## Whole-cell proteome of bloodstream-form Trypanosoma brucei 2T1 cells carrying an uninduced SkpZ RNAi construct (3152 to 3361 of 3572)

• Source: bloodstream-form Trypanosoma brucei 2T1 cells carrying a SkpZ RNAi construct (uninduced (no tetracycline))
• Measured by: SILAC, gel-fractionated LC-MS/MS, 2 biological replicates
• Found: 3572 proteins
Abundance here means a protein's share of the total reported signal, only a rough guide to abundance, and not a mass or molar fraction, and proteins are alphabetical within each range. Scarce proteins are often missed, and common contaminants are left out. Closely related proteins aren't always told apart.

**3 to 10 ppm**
gene	name
Tb11.v5.0377	hypothetical protein, conserved
Tb927.1.3280	septum formation protein MAF homologue, putative
Tb927.10.11330	EF-hand domain pair, putative
Tb927.10.12490	kinesin, putative
Tb927.10.13270	Periodic tryptophan protein 2 homolog, putative
Tb927.10.13970	uracil-DNA glycosylase, putative
Tb927.10.14870	hypothetical protein, conserved
Tb927.10.1690	cytosolic Fe-S cluster assembly factor NBP35, putative
Tb927.10.3860	SNF-7-like protein, putative
Tb927.10.5260	C2 domain containing protein, putative
Tb927.10.6630	ATP-dependent RNA helicase DBP2A, putative
Tb927.10.6750	Plasma-membrane choline transporter, putative
Tb927.10.9020	Gcd10p family, putative
Tb927.10.960	U4/U6-specific protein PRP4
Tb927.10.9670	ADP-ribosylation factor family, putative
Tb927.11.11160	Low-affinity phosphate transporter PHO91 (fragment)
Tb927.11.11510	hd phosphohydrolase family protein
Tb927.11.11840	hypothetical protein, conserved
Tb927.11.13940	ubiquitin-conjugating enzyme E2, putative
Tb927.11.15520	hypothetical protein, conserved
Tb927.11.15560	Nucleoporin NUP53a
Tb927.11.15675	hypothetical protein
Tb927.11.15940	hypothetical protein, conserved
Tb927.11.1690	Emopamil binding protein, putative
Tb927.11.435	hypothetical protein
Tb927.11.5170	ubiquitin activating enzyme, putative
Tb927.11.5250	hypothetical protein, conserved
Tb927.11.6970	NADH-cytochrome b5 reductase-like protein
Tb927.11.8165	hypothetical protein
Tb927.11.8250	hypothetical protein, conserved
Tb927.11.8990	cation transporter, putative
Tb927.2.4990	hypothetical protein, conserved
Tb927.3.1085	hypothetical protein
Tb927.3.1170	TAP42-like family, putative
Tb927.3.1720	hypothetical protein, conserved
Tb927.3.2430	Alsin, putative
Tb927.3.3230	NOL1/NOP2/sun family, putative
Tb927.3.3880	hypothetical protein, conserved
Tb927.3.4140	hypothetical protein, conserved
Tb927.3.4850	enoyl-CoA hydratase, mitochondrial precursor, putative
Tb927.4.1170	ankyrin, putative
Tb927.4.1290	hypothetical protein, conserved
Tb927.4.1750	hypothetical protein, conserved
Tb927.4.3430	hypothetical protein, conserved
Tb927.4.4050	glycosomal transporter (GAT1)
Tb927.4.4670	MYND finger, putative
Tb927.5.3650	hypothetical protein, conserved
Tb927.5.3850	XRN 5-3 exonuclease N-terminus, putative
Tb927.5.4270	ATP-dependent DEAD/H RNA helicase, putative
Tb927.6.3010	PH domain containing protein, putative
Tb927.7.5720	hypothetical protein, conserved
Tb927.8.1580	hypothetical protein, conserved
Tb927.8.3680	kinetoplastid kinetochore protein 4
Tb927.8.4360	hypothetical protein, conserved
Tb927.8.5650	hypothetical protein, conserved
Tb927.8.6380	hypothetical protein, conserved
Tb927.8.6850	Zinc finger, C3HC4 type (RING finger)/EF-hand domain pair, putative
Tb927.8.7030	hypothetical protein, conserved
Tb927.8.7800	hypothetical protein, conserved
Tb927.9.11720	Iron-sulfur cluster assembly protein
Tb927.9.13310	Yos1-like, putative
Tb927.9.1410	SUMO-interacting motif-containing protein
Tb927.9.2120	hypothetical protein, conserved
Tb927.9.2940	hypothetical protein, conserved
Tb927.9.3410	hypothetical protein, conserved
Tb927.9.4360	RNA-editing ligase 1, mitochondrial
Tb927.9.7670	hypothetical protein, conserved
Tb927.9.7690	SUMO-interacting motif-containing protein
Tb927.9.9140	hypothetical protein, conserved

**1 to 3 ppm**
gene	description
Tb06.3A7.960	hypothetical protein
Tb11.v5.0304	cation transporter, putative
Tb927.1.1630	transcription elongation factor 1 homolog
Tb927.1.1640	Uncharacterized protein
Tb927.1.1980	protein transport protein YIF1, putative
Tb927.1.3880	Fusaric acid resistance protein-like, putative
Tb927.1.4250	Uncharacterized protein
Tb927.10.10330	Anaphase-promoting complex subunit CDC27
Tb927.10.10600	ARP2/3 complex 16kDa subunit, putative
Tb927.10.10720	Tetraspanin family, putative
Tb927.10.11570	hypothetical protein, conserved
Tb927.10.11600	hypothetical protein, conserved
Tb927.10.15220	hypothetical protein, conserved
Tb927.10.15500	SNARE protein, putative
Tb927.10.15730	SPRY domain/Ankyrin repeats (3 copies), putative
Tb927.10.1720	ATP-dependent DEAD/H RNA helicase, putative
Tb927.10.2760	ATPase family associated with various cellular activities (AAA), putative
Tb927.10.340	mitochondrial structure specific endonuclease I (SSE-1), putative
Tb927.10.3810	Nucleoporin NUP65
Tb927.10.3950	hypothetical protein, conserved
Tb927.10.4320	hypothetical protein, conserved
Tb927.10.4330	2-oxoisovalerate dehydrogenase beta subunit, mitochondrial precursor, putative
Tb927.10.4900	TPR-repeat-containing chaperone protein DNAJ, putative
Tb927.10.5170	XPC-binding domain containing protein, putative
Tb927.10.6680	member of the NOL1/NOP2/sun family of proteins
Tb927.10.7140	membrane-bound acid phosphatase 2
Tb927.10.7910	RNA editing complex protein, putative
Tb927.10.8110	Protein of unknown function (DUF2453), putative
Tb927.10.8180	hypothetical protein, conserved
Tb927.10.8710	centrin-3
Tb927.10.9025	hypothetical protein
Tb927.11.10080	LSU ribosomal protein, mitochondrial, putative
Tb927.11.10130	hypothetical protein, conserved
Tb927.11.10230	RNA polymerase-associated protein CDC73, putative
Tb927.11.10410	Cornichon protein, putative
Tb927.11.10670	glycosyl hydrolase, putative
Tb927.11.1080	Nucleolar protein 60
Tb927.11.10960	2OG-Fe(II) oxygenase superfamily, putative
Tb927.11.11300	hypothetical protein, conserved
Tb927.11.12050	hypothetical protein, conserved
Tb927.11.12630	hypothetical protein, conserved
Tb927.11.12830	acyl-CoA binding protein, putative
Tb927.11.13220	phospholipid:diacylglycerol acyltransferase-like protein
Tb927.11.1360	zinc-finger of a C2HC-type, putative
Tb927.11.13640	J-binding protein
Tb927.11.13700	Basal body protein
Tb927.11.14450	hypothetical protein, conserved
Tb927.11.17020	hypothetical protein, conserved
Tb927.11.2040	STE/STE11 serine/threonine-protein kinase, putative
Tb927.11.2235	hypothetical protein
Tb927.11.2600	hypothetical protein, conserved
Tb927.11.3890	N(2), N(2)-dimethylguanosine tRNA methyltransferase, putative
Tb927.11.4020	Complex1_LYR-like, putative
Tb927.11.4280	hypothetical protein, conserved
Tb927.11.430	hypothetical protein, conserved
Tb927.11.490	hypothetical protein, conserved
Tb927.11.5270	ubiquitin carboxyl-terminal hydrolase, putative
Tb927.11.5420	hypothetical protein, conserved
Tb927.11.6410	regulator of nonsense transcripts 2
Tb927.11.6720	mRNA cap guanine-N7 methyltransferase, putative
Tb927.11.7180	MORN repeat, putative
Tb927.11.8390	hypothetical protein, conserved
Tb927.11.9080	Nucleolar protein 136
Tb927.11.9120	SNF2 family N-terminal domain/Ring finger domain containing protein, putative
Tb927.11.9940	hypothetical protein, conserved
Tb927.2.1740	hypothetical protein, conserved
Tb927.2.1800	DNA polymerase delta catalytic subunit, putative
Tb927.2.1820	CAMK/CAMKL family protein kinase, putative
Tb927.2.2940	MICOS complex subunit 32
Tb927.2.3190	Got1/Sft2-like family, putative
Tb927.2.3720	ubiquitin-conjugating enzyme, putative
Tb927.2.4160	hypothetical protein, conserved
Tb927.2.4510	cdc2-related kinase 9
Tb927.2.6100	hypothetical protein, conserved
Tb927.3.1130	DNA polymerase delta subunit 2, putative
Tb927.3.1730	hypothetical protein, conserved
Tb927.3.2270	hypothetical protein, conserved
Tb927.3.2680	Ubiquitin-like domain containing protein, putative
Tb927.3.3390	kinesin, putative
Tb927.3.3940	RNA-binding protein, putative
Tb927.3.4770	leucine-rich repeat-containing protein
Tb927.3.4810	dna replication complex gins protein sld5
Tb927.3.5120	Ankyrin repeats (3 copies), putative
Tb927.3.760	hypothetical protein, conserved
Tb927.4.1140	phosphatidylinositol 4-kinase, putative
Tb927.4.1940	WD domain, G-beta repeat, putative
Tb927.4.2020	AP-3 complex subunit mu, putative
Tb927.4.2150	hypothetical protein, conserved
Tb927.4.2360	hypothetical protein, conserved
Tb927.4.2400	hypothetical protein, conserved
Tb927.4.3370	hypothetical protein, conserved
Tb927.4.4130	Flagellar-associated protein 59, putative
Tb927.4.800	target of rapamycin kinase 3, putative
Tb927.4.840	Histidine kinase-, DNA gyrase B-, and HSP90-like ATPase, putative
Tb927.5.1010	hypothetical protein, conserved
Tb927.5.1330	hypothetical protein, conserved
Tb927.5.1870	Fidgetin, putative
Tb927.5.4120	LSU ribosomal protein, mitochondrial, putative
Tb927.5.840	Nucleolar protein 111
Tb927.6.2050	ribosome biogenesis regulatory protein (RRS1), putative
Tb927.6.3080	hypothetical protein
Tb927.6.3330	hypothetical protein, conserved
Tb927.6.3450	hypothetical protein, conserved
Tb927.6.4100	hypothetical protein, conserved
Tb927.6.4600	pre-mRNA splicing factor ATP-dependent RNA helicase, putative
Tb927.7.3060	Tripartite Attachment Complex Protein 42
Tb927.7.3210	Pseudokinase, putative
Tb927.7.3310	Radial spoke head 1 homolog, putative
Tb927.7.3570	hypothetical protein, conserved
Tb927.7.3760	phosphatidylserine synthase, putative
Tb927.7.3890	hypothetical protein, conserved
Tb927.7.4040	hypothetical protein, conserved
Tb927.7.4320	mRNA capping enzyme, beta chain, putative
Tb927.7.480	hypothetical protein, conserved
Tb927.7.5600	leucine-rich repeat protein (LRRP), putative
Tb927.8.1270	Nucleolar protein 54
Tb927.8.1360	Dynein heavy chain, N-terminal region 2, putative
Tb927.8.1420	acyl-CoA dehydrogenase, mitochondrial precursor, putative
Tb927.8.2090	cyclophilin type peptidyl-prolyl cis-trans isomerase, putative
Tb927.8.3160	hypothetical protein, conserved
Tb927.8.3520	hypothetical protein, conserved
Tb927.8.3521	hypothetical protein
Tb927.8.3730	COPI associated protein, putative
Tb927.8.3920	mms19 nucleotide excision repair protein homolog
Tb927.8.5970	Cullin 5, putative
Tb927.8.5980	TFIIH basal transcription factor complex helicase subunit, putative
Tb927.8.6170	transketolase, putative
Tb927.8.6210	phosphatidylinositol 3-kinase, putative
Tb927.8.830	Protein of unknown function (DUF3608), putative
Tb927.9.10550	Spindle assembly abnormal protein 6 homolog
Tb927.9.12800	hypothetical protein, conserved
Tb927.9.13470	hypothetical protein, conserved
Tb927.9.14030	hypothetical protein, conserved
Tb927.9.14410	RNA 3-terminal phosphate cyclase, putative
Tb927.9.3130	hypothetical protein, conserved
Tb927.9.3870	hypothetical protein, conserved
Tb927.9.4450	hypothetical protein
Tb927.9.5240	mismatch repair protein MSH3, putative
Tb927.9.5380	Rab-GTPase-TBC domain containing protein, putative
Tb927.9.7470	purine nucleoside transporter
Tb927.9.9080	Present in the outer mitochondrial membrane proteome 5